**COPZ2, Coatomer subunit zeta in Bos taurus**

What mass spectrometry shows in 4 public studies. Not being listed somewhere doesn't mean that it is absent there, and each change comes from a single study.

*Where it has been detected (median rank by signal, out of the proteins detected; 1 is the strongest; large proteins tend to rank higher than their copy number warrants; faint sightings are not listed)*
- myoblasts | no. 390 of 4800 (1 study)
- submandibular gland | no. 860 of 3100 (1 study)
- granulosa cells | no. 2600 of 4100 (1 study)
- kidney | no. 3200 of 5200 (1 study)

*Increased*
- conventional differentiation medium vs undifferentiated myoblasts in myoblast medium [primary bovine myoblast lines derived from skeletal muscle and expanded in culture]: 2.4× (n=2)